**Methanococcus maripaludis NAD(P)H: rubredoxin oxidoreductase (NPOR) (MMP1259)**

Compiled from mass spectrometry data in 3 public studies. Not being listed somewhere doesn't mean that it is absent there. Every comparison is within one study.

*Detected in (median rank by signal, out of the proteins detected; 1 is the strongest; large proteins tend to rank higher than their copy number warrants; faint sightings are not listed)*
- cultured cells [#340 of 730 (3 studies, 290 to 410)]
- cultured cells (Methanococcus maripaludis with Desulfovibrio vulgaris) [#790 of 3000 (1 study)]

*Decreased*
- syntrophic coculture of Methanococcus maripaludis and Desulfovibrio vulgaris | HR2 coculture sample 300 vs ancestral coculture | 2.1× (n=5)